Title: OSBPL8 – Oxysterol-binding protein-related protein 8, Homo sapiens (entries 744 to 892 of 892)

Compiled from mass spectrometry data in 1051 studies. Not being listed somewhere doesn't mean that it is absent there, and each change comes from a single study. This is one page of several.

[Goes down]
  rosiglitazone vs solvent control — adipocytes differentiated in culture from stromal vascular fraction cells of human subcutaneous adipose tissue — 1.6× (n=7)
  active eosinophilic esophagitis vs controls without active disease — esophageal biopsies from people — 1.8× (n=15)
  Inflachromene (5 days) vs untreated — proliferative early-passage human IMR90 lung fibroblasts — 1.7× (n=3)
  induced hepatocytes vs iPSCs, both control — induced hepatocytes differentiated from human iPSCs in culture vs human induced pluripotent stem cells — 1.8× (n=5)
  apical-out suspension culture vs Matrigel culture, both in differentiation medium for 6 days — human jejunal enteroids derived from adult stem cells — 2.4× (n=4)
  RNF19B activation vs non-targeting control, both after CTL019 CAR-T cells — human JeKo-1 mantle cell lymphoma cells with CRISPR activation — 1.5× (n=3)
  chronic BRAF-inhibitor resistant vs parental, both DMSO-treated — human K029A melanoma cells — 1.8× (n=3)
  differentiation day 3 (72 h) vs proliferating myoblasts (day -1) — immortalized human KM155C25 skeletal muscle satellite cells — 1.4× (n=3)
  differentiation day 4 (96 h) vs proliferating myoblasts (day -1) — immortalized human KM155C25 skeletal muscle satellite cells — 1.4× (n=3)
  hepatocellular carcinoma vs intrahepatic cholangiocarcinoma on normal liver — fresh-frozen tumour tissue from patients with liver or bile duct cancers — 2.6× (n=6)
  bicalutamide-resistant vs parental — human LNCaP prostate cancer cells grown as 3D organoids in matrix — 3.9× (n=4)
  apalutamide-resistant vs parental — human LNCaP prostate cancer cells grown as 3D organoids in matrix — 3.9× (n=4)
  CL1-5 cell line vs CL1-0 cell line — membrane proteins from human lung adenocarcinoma cell lines — 1.9× (n=3)
  cisplatin-resistant vs cisplatin-sensitive — human MDA-MB-231 triple-negative breast cancer cells — 2.2× (n=3)
  day 10 vs day 1 of differentiation, with IGF1 — primary human myotubes differentiated in culture from skeletal muscle myoblasts in serum-free medium — 1.8× (n=4)
  MEK inhibitor (72 h) vs DMSO — human high-grade serous ovarian cancer cells — quantified only in DMSO (n=3)
  castration-resistant LNCaP-AI vs hormone-naive LNCaP tumours — orthotopic tumours from human LNCaP prostate cancer cells grown in the prostate of male nude mice — 4× (n=3)
  STAU1 knockdown vs control — human RD embryonal rhabdomyosarcoma cells — 1.7× (n=3)
  H2O2 (60 min) vs untreated — chromatin fraction of human U2OS cells — 1.5× (n=4)
  etoposide-resistant WERI-ETOR vs parental WERI-RB1 — human WERI-RB1 retinoblastoma cells — 2.7× (n=5)

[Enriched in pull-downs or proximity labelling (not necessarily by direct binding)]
  CAR-BirA BioID vs control construct — streptavidin pull-downs from human 16HBE bronchial epithelial cells — quantified only in CAR-BirA (n=4)
  HA-SARS-CoV ORF9b pull-down vs control pull-down — anti-HA pull-downs from human A549 cells expressing HA-tagged viral proteins — 2.9× (n=4)
  CD9-TurboID vs cytosolic TurboID, 30 min biotin — streptavidin pull-downs of biotinylated proteins from CD9-knockout human A549 lung epithelial cells — quantified only in CD9 uninfected 30 min (n=3)
  CD9-TurboID vs cytosolic TurboID, 60 min biotin — streptavidin pull-downs of biotinylated proteins from CD9-knockout human A549 lung epithelial cells — quantified only in CD9 uninfected 60 min (n=3)
  CD9-TurboID vs cytosolic TurboID, 240 min biotin — streptavidin pull-downs of biotinylated proteins from CD9-knockout human A549 lung epithelial cells — 56× (n=3)
  biotin vs no biotin in MyrPalm-BirA* cells — streptavidin pull-downs from human cells expressing MyrPalm-BirA* — quantified only in MyrPalm plus biotin (n=4)
  TXNDC15-GFP pull-down vs control IP — GFP pull-downs from human cultured epithelial cells — 61× (n=2)
  CD47 pull-down vs control vector — anti-HA pull-downs from human glioblastoma cells — 3.2× (n=3)
  anti-PDZD8 immunoprecipitation vs no-antibody control — immunoprecipitates from DSP-crosslinked human HCT116 cells — 15× (n=3)
  anti-Protrudin immunoprecipitation vs no-antibody control — immunoprecipitates from DSP-crosslinked human HCT116 cells — 42× (n=3)
  anti-p62 immunoprecipitation vs IgG control, trisomy 13 cells with bafilomycin A1 — immunoprecipitates from human HCT116 colon carcinoma cells — quantified only in 13/3 p62 BafA1 (n=4)
  GFP-METTL9 pull-down vs GFP alone — GFP-Trap pull-downs from human HEK-293 T-REx Flp-In cells — quantified only in GFP-METTL9 (n=3)
  GFP-FIP200 pull-down vs GFP alone, complete medium — GFP-Trap pull-downs from doxycycline-induced human Flp-In T-REx 293 cells — 4.5× (n=3)
  GFP-FIP200 pull-down vs GFP alone, EBSS starvation for 2 h — GFP-Trap pull-downs from doxycycline-induced human Flp-In T-REx 293 cells — 7× (n=3)
  TurboID-CFTR WT pull-down vs non-transfected cells — streptavidin pull-downs of biotinylated proteins from human HEK293 cells — quantified only in TurboID-CFTR WT (n=4)
  LYN-miniTurbo pull-down vs GFP-miniTurbo, both DMSO — streptavidin pull-downs of miniTurbo proximity labelling in human Flp-In T-REx 293 cells — 4.5× (n=3)
  APEX2-SEC12 vs APEX2 alone, in parental cells — human 293T cells expressing APEX2 alone or APEX2-tagged ER exit site components — quantified only in PAR SEC12 (n=4)
  APEX2-SEC12 vs APEX2 alone, in TECPR2 mutant cells — human 293T cells expressing APEX2 alone or APEX2-tagged ER exit site components — quantified only in MUT SEC12 (n=4)
  miniTurbo-CSNK1G1 (30 min biotin) vs miniTurbo-V5 alone (60 min biotin) — streptavidin pull-downs from human HEK293T cells — quantified only in CK1γ1 bait (n=3)
  miniTurbo-CSNK1G3 (30 min biotin) vs miniTurbo-V5 alone (60 min biotin) — streptavidin pull-downs from human HEK293T cells — quantified only in CK1γ3 bait (n=3)
  FAM134B BiCAP pull-down vs control vector pull-down — anti-GFP BiCAP pull-downs from human HEK293T cells co-expressing V1 and V2 constructs — 3.4× (n=3)
  FAM134B BiCAP pull-down vs control vector pull-down, both with Torin 1 — anti-GFP BiCAP pull-downs from human HEK293T cells co-expressing V1 and V2 constructs — 6.5× (n=3)
  FICD-FLAG pull-down vs untagged FICD control — anti-FLAG pull-downs from human HEK293T cells co-expressing FICD and PLD3 — quantified only in FICD-FLAG bait (n=3)
  ER-tag anti-HA IP vs control-tag IP — human HEK293T cells expressing EMC3-mScarlet epitope-tag constructs — 130× (n=3)
  TurboID-TMEM120A vs TurboID-NES — streptavidin pull-downs from ER membrane fractions of human HEK293T cells treated with oleic acid — 4.4× (n=3)
  FLAG-BAD pull-down vs empty vector pull-down — anti-FLAG pull-downs from human HKE3 colon cancer cells — 2.8× (n=6)
  IRE1α-TurboID vs V5-TurboID control, both with DMSO — streptavidin pull-downs of biotinylated proteins from human HMC-1.2 mast cell leukemia cells expressing IRE1α-TurboID vs streptavidin pull-downs of biotinylated proteins from human HMC-1.2 mast cell leukemia cells expressing V5-TurboID — quantified only in IRE1a DMSO (n=3)
  IRE1α-TurboID vs V5-TurboID control, both with tunicamycin — streptavidin pull-downs of biotinylated proteins from human HMC-1.2 mast cell leukemia cells expressing IRE1α-TurboID vs streptavidin pull-downs of biotinylated proteins from human HMC-1.2 mast cell leukemia cells expressing V5-TurboID — 6.8× (n=3)
  IRE1β-TurboID vs V5-TurboID control, both with DMSO — streptavidin pull-downs of biotinylated proteins from human HMC-1.2 mast cell leukemia cells expressing IRE1β-TurboID vs streptavidin pull-downs of biotinylated proteins from human HMC-1.2 mast cell leukemia cells expressing V5-TurboID — quantified only in IRE1b DMSO (n=3)
  IRE1β-TurboID vs V5-TurboID control, both with tunicamycin — streptavidin pull-downs of biotinylated proteins from human HMC-1.2 mast cell leukemia cells expressing IRE1β-TurboID vs streptavidin pull-downs of biotinylated proteins from human HMC-1.2 mast cell leukemia cells expressing V5-TurboID — 3.8× (n=3)
  anti-AAK1 IP from wild-type vs AAK1 knockout cells — anti-AAK1 immunoprecipitates from human hTERT RPE1 cells — 7× (n=4)
  EV RNA-tagged pull-down vs control, 3 h co-incubation — RNA-binding protein pull-downs from human Jurkat T cells co-incubated with EVs from RBE cells — 5.8× (n=3)
  EV RNA-tagged pull-down vs control, 5 h co-incubation — RNA-binding protein pull-downs from human Jurkat T cells co-incubated with EVs from RBE cells — 4.9× (n=3)
  APH1A-miniTurbo pull-down vs GFP-miniTurbo, both DMSO — streptavidin pull-downs of miniTurbo proximity labelling in human KBM7 cells — 2.6× (n=3)
  GFP-LC3B pull-down vs GFP-3xFLAG alone — anti-GFP pull-downs from human MCF-7 cells expressing doxycycline-induced GFP-tagged proteins — quantified only in LC3B (n=4)
  FLAG-CT45 pull-down vs FLAG alone — anti-FLAG pull-downs from human OVCAR5 cells — quantified only in FLAG-CT45 (n=3)
  surface-biotinylated capture vs control capture, hypoxia — streptavidin pull-downs from patient-derived glioblastoma culture U3017MG — quantified only in Surface hypoxia (n=3)
  surface biotinylation pull-down vs non-biotinylated control — KMT2A-rearranged B-cell precursor acute lymphoblastic leukemia patient-derived xenograft cells isolated from spleens of NSG mice — 2.8× (n=11)
  Flag-VHL pull-down vs control pull-down — anti-FLAG pull-downs from human RCC4 cells — 2.1× (n=3)
  anti-gH IP of cells with wild-type gO virions vs uninfected cells — anti-gH immunoprecipitates from human TIME microvascular endothelial cells — quantified only in WT virions (n=3)
  NS2A BioID vs negative control — BioID proximity-labelled proteins from human T-REx HEK293 cells — 6.4× (n=3)
  NS4A BioID vs negative control — BioID proximity-labelled proteins from human T-REx HEK293 cells — 6.2× (n=4)
  NS4B BioID vs negative control — BioID proximity-labelled proteins from human T-REx HEK293 cells — 4.2× (n=4)

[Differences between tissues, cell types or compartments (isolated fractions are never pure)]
  late vs early endosomes, infected without amphotericin B — Homo sapiens A549 cells — 1.6× lower (n=3)
  primary adipocytes vs stromal vascular fraction — Homo sapiens — 1.5× lower (n=7)
  milk fat globule membrane fraction vs intact milk fat globules — washed milk fat globules from human breast milk — 6.7× higher (n=12)
  membrane/organelle fraction vs cytosol, resting cells — Homo sapiens CD4+ T cells — 5.2× higher (n=3)
  nucleus vs cytoplasm in mock-infected cells — Homo sapiens cultured cells — 2.7× higher (n=4)
  embryonic stem cells vs foreskin fibroblasts — Homo sapiens — 3.2× lower (n=3)
  fibroblasts vs iPSCs — Homo sapiens — 1.8× higher (n=3)
  foreskin fibroblasts vs H9 embryonic stem cells — Homo sapiens — 1.6× higher (n=3)
  foreskin fibroblasts vs HS980 embryonic stem cells — Homo sapiens — 1.5× higher (n=3)
  HBMEC/ciB vs hCMEC/D3 plasma membrane — Homo sapiens plasma membrane — 1.7× lower (n=3)
  HCT116 vs HCT15 cells, both with BSA vehicle — Homo sapiens — 1.8× higher (n=6)
  microsomes vs cell lysate — human HEK293T cells expressing cleavable epitope-tagged REEP5 — 2.3× higher (n=3)
  microsomes vs cell lysate — human HEK293T cells expressing cleavable epitope-tagged SEC61b — 2.1× higher (n=3)
  hepatic stellate cells vs hepatocytes — Homo sapiens — 15× higher (n=3)
  low-density vs normal-density neutrophils, both after surgery — Homo sapiens — 2.8× lower (n=4)
  nucleus vs cytosol — human neural stem cells — 1.5× higher (n=4)
  hSYN1::dTomato+ neurons vs SOX2::EGFP+ progenitors at day 60 — Homo sapiens — 1.3× higher (n=3)
  RKO cells vs iPSCs — Homo sapiens — 2.4× higher (n=3)
  SCC-25 cells vs HSC-6 cells — Homo sapiens — 1.8× higher (n=3)
  extracellular vesicles vs whole cell lysate — Homo sapiens trophectoderm stem cells — 1.6× lower (n=6)

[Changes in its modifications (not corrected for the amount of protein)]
  K122 GlyGly(K) remnant of ubiquitin and ISG15 conjugation (Q9BZF1): ISG15 knockdown vs control — lipid droplets isolated from oleic acid-treated, Mycobacterium tuberculosis-infected human THP-1 macrophages — 18× lower (n=3)
  K49 GlyGly(K) remnant of ubiquitin and ISG15 conjugation (Q9BZF1): ISG15 knockdown vs control — lipid droplets isolated from oleic acid-treated, Mycobacterium tuberculosis-infected human THP-1 macrophages — quantified only in Control (n=3)
  K94 GlyGly(K) remnant of ubiquitin and ISG15 conjugation (Q9BZF1): ISG15 knockdown vs control — lipid droplets isolated from oleic acid-treated, Mycobacterium tuberculosis-infected human THP-1 macrophages — quantified only in Control (n=3)
  S110 phosphorylation (Q9BZF1): vvDD-IL2 vaccinia virus infection vs mock — human PANC-1 pancreatic carcinoma cells — 1.6× higher (n=4)
  S120 phosphorylation (Q9BZF1): LB-100 (4 µM, 12 h) vs untreated — human SW-480 colorectal adenocarcinoma cells — 2.2× higher (n=4)
  S14 phosphorylation (Q9BZF1): HBSS starvation (1 h) vs fed DMEM — human A549 cells — 1.6× lower (n=6)
  S14 phosphorylation (Q9BZF1): 30 min anti-IgM stimulation vs unstimulated, both with DMSO solvent — human BL-2 Burkitt lymphoma cells — 1.5× lower (n=2)
  S14 phosphorylation (Q9BZF1): 10% serum (10 min) vs untreated — human HaCaT cells — 1.9× higher (n=4)
  S14 phosphorylation (Q9BZF1): lapatinib (24 h) vs DMSO — human OE19 oesophageal adenocarcinoma cells — 1.6× higher (n=3)
  S305 phosphorylation (Q9BZF1): 10% serum (10 min) vs untreated — human DLD-1 cells — 1.8× higher (n=4)
  S314 phosphorylation (Q9BZF1): HBSS starvation (1 h) vs fed DMEM — human A549 cells — 1.7× lower (n=6)
  S314 phosphorylation (Q9BZF1): CRP-XL (10 µg/ml, 5 min) vs resting — washed blood platelets from healthy adult volunteers — 1.5× lower (n=5)
  S314 phosphorylation (Q9BZF1): 10% serum (10 min) vs untreated — human ML-1 cells — 2.8× lower (n=4)
  S314 phosphorylation (Q9BZF1): vvDD-IL2 vaccinia virus infection vs mock — human PANC-1 pancreatic carcinoma cells — 1.4× lower (n=4)
  S314 phosphorylation (Q9BZF1): okadaic acid vs untreated — human retinal pigment epithelial cells — 1.3× higher (n=3)
  S314 phosphorylation (Q9BZF1): MRTX1257 (24 h) vs DMSO — human SW837 colorectal cancer cells — 1.3× lower (n=4)
  S328 phosphorylation (Q9BZF1): 4 days vs 0 min of differentiation — human pluripotent stem cells differentiating into cerebral organoids — 2.1× higher (n=4)
  S328 phosphorylation (Q9BZF1): 8 days vs 0 min of differentiation — human pluripotent stem cells differentiating into cerebral organoids — 2.2× higher (n=4)
  S353 phosphorylation (Q9BZF1): DYRK1B-SFB overexpression (doxycycline, 36 h) vs DYRK1B control line — human RPE1 epithelial cells — 1.9× lower (n=2)
  S63 phosphorylation (Q9BZF1): vvDD-IL2 vaccinia virus infection vs mock — human PANC-1 pancreatic carcinoma cells — 1.3× lower (n=4)
  S65 phosphorylation (Q9BZF1): CT45 siRNA vs control siRNA, untreated — human 59M ovarian cancer cells — 1.8× higher (n=4)
  S65 phosphorylation (Q9BZF1): 10% serum (10 min) vs untreated — human cardiac myocytes (HCM) in culture — 1.5× higher (n=4)
  S65 phosphorylation (Q9BZF1): activation for 6 h vs unstimulated — human Jurkat T cells — 2.1× higher (n=3)
  S65 phosphorylation (Q9BZF1): activation for 18 h vs unstimulated — human Jurkat T cells — 1.7× higher (n=3)
  S65 phosphorylation (Q9BZF1): copanlisib plus subasumstat (24 h) vs vehicle control (24 h) — human pancreatic ductal adenocarcinoma cells — 1.6× lower (n=3)
  S65 phosphorylation (Q9BZF1): 2 µM rosiglitazone vs solvent control — differentiated human SGBS adipocytes at day 12 — 6.6× lower (n=4)
  S65 phosphorylation (Q9BZF1): SCF (8 min) vs untreated — human skin-derived mast cells cultured from skin — 2.1× higher (n=3)
  S65 phosphorylation (Q9BZF1): SCF (30 min) vs untreated — human skin-derived mast cells cultured from skin — 4.3× higher (n=3)
  S65 phosphorylation (Q9BZF1): SCF (8 min) vs untreated — human skin-derived mast cells cultured from foreskin tissue — 2.1× higher (n=3)
  S65 phosphorylation (Q9BZF1): SCF (30 min) vs untreated — human skin-derived mast cells cultured from foreskin tissue — 4.3× higher (n=3)
  S65 phosphorylation (Q9BZF1): LB-100 (4 µM, 12 h) vs untreated — human SW-480 colorectal adenocarcinoma cells — 1.8× higher (n=4)
  S65 phosphorylation (Q9BZF1): hypoxia and glucose deprivation vs normoxia and glucose-replete — human T24 bladder cancer cells — 2.3× lower (n=3)
  S65 phosphorylation (Q9BZF1): 10 µM ALGERNON (72 h) vs untreated — human U251 glioblastoma cells — 1.9× higher (n=4)
  S65 and/or S68 phosphorylation (Q9BZF1): ETC-159 (56 h) vs vehicle — orthotopic xenograft tumours of human HPAF-II pancreatic cancer cells in NSG mice — 4.3× lower (n=5)
  S68 phosphorylation (Q9BZF1): hypoxia and glucose deprivation vs normoxia and glucose-replete — human 5637 bladder cancer cells — 3.7× lower (n=3)
  S68 phosphorylation (Q9BZF1): CT45 siRNA vs control siRNA, untreated — human 59M ovarian cancer cells — 1.9× higher (n=4)
  S68 phosphorylation (Q9BZF1): HBSS starvation (1 h) vs fed DMEM — human A549 cells — 1.7× lower (n=6)
  S68 phosphorylation (Q9BZF1): 10% serum (10 min) vs untreated — human cardiac myocytes (HCM) in culture — 2.1× higher (n=4)
  S68 phosphorylation (Q9BZF1): calcium ionophore-derived EVs (30 min) vs PBS — human HMEC-1 microvascular endothelial cells — 1.7× lower (n=3)
  S68 phosphorylation (Q9BZF1): 10% serum (10 min) vs untreated — human ML-1 cells — 1.6× higher (n=4)
  S68 phosphorylation (Q9BZF1): 10 µM ALGERNON (72 h) vs untreated — human U251 glioblastoma cells — 2.2× higher (n=4)
  S807 phosphorylation (Q9BZF1): DYRK1A(WT)-SFB overexpression vs parental — human RPE-1 retinal pigment epithelial cells — 1.8× higher (n=4)
  S807 phosphorylation (Q9BZF1): kinase-dead DYRK1A(K188R)-SFB vs wild-type DYRK1A-SFB overexpression — human RPE-1 retinal pigment epithelial cells — 2.1× lower (n=4)
  S807 phosphorylation (Q9BZF1): LB-100 (4 µM, 12 h) vs untreated — human SW-480 colorectal adenocarcinoma cells — 2.2× lower (n=4)
  S807 phosphorylation (Q9BZF1): MRTX1257 (72 h) vs DMSO — human SW837 colorectal cancer cells — 3× higher (n=4)
  S807 and/or S808 phosphorylation (Q9BZF1): FGF4 (1 h) vs untreated — human MCF-7 breast cancer cells — 2.7× lower (n=3)
  S808 phosphorylation (Q9BZF1): RICTOR shRNA vs scrambled shRNA, both after ionizing irradiation — human ACHN kidney cancer cells with RICTOR shRNA vs human ACHN kidney cancer cells with scrambled shRNA — 4.3× lower (n=4)
  S808 phosphorylation (Q9BZF1): LB-100 (4 µM, 12 h) vs untreated — human SW-480 colorectal adenocarcinoma cells — 2.3× lower (n=4)
  S808 and/or S810 phosphorylation (Q9BZF1): DYRK1A(WT)-SFB overexpression vs parental — human RPE-1 retinal pigment epithelial cells — 1.9× higher (n=4)
  S808 and/or S810 phosphorylation (Q9BZF1): kinase-dead DYRK1A(K188R)-SFB vs wild-type DYRK1A-SFB overexpression — human RPE-1 retinal pigment epithelial cells — 2.3× lower (n=4)
  S810 phosphorylation (Q9BZF1): LB-100 (4 µM, 12 h) vs untreated — human SW-480 colorectal adenocarcinoma cells — 2.4× lower (n=4)
  S91 phosphorylation (Q9BZF1): HBSS starvation (1 h) vs fed DMEM — human A549 cells — 2.5× lower (n=6)
  T13 phosphorylation (Q9BZF1): 30 min anti-IgM stimulation vs unstimulated, both with DMSO solvent — human BL-2 Burkitt lymphoma cells — 1.7× lower (n=2)
  T13 phosphorylation (Q9BZF1): MRTX1257 (24 h) vs DMSO — human NCI-H358 lung cancer cells — 1.3× lower (n=4)
  T39 phosphorylation (Q9BZF1): 30 min anti-IgM stimulation vs unstimulated, both with DMSO solvent — human BL-2 Burkitt lymphoma cells — 1.8× lower (n=2)
  T39 phosphorylation (Q9BZF1): Salmonella infection (30 min) vs uninfected — human HCT116 cells — 1.9× lower (n=3)
  T39 phosphorylation (Q9BZF1): Salmonella infection (2 h) vs uninfected — human HCT116 cells — 2.3× lower (n=3)
  T39 phosphorylation (Q9BZF1): MRTX1257 (24 h) vs DMSO — human MIA PaCa-2 pancreatic cancer cells — 1.5× lower (n=4)
  T39 phosphorylation (Q9BZF1): DYRK1B-SFB overexpression (doxycycline, 36 h) vs DYRK1B control line — human RPE1 epithelial cells — 1.4× lower (n=2)
  T54 phosphorylation (Q9BZF1): MRTX1257 (24 h) vs DMSO — human NCI-H358 lung cancer cells — 1.7× lower (n=4)
  T54 phosphorylation (Q9BZF1): 10% serum (10 min) vs untreated — human HaCaT cells — 36× lower (n=4)
  T54 phosphorylation (Q9BZF1): MRTX1257 (24 h) vs DMSO — human MIA PaCa-2 pancreatic cancer cells — 2.1× lower (n=4)
  T54 phosphorylation (Q9BZF1): vvDD-IL2 vaccinia virus infection vs mock — human PANC-1 pancreatic carcinoma cells — 1.3× lower (n=4)
  T54 phosphorylation (Q9BZF1): MRTX1257 (72 h) vs DMSO — human SW837 colorectal cancer cells — 1.6× lower (n=4)
  T774 phosphorylation (Q9BZF1): copanlisib plus subasumstat (24 h) vs vehicle control (24 h) — human pancreatic ductal adenocarcinoma cells — 1.6× lower (n=3)
  Y295 phosphorylation (Q9BZF1): 10% serum (10 min) vs untreated — human HaCaT cells — 39× lower (n=4)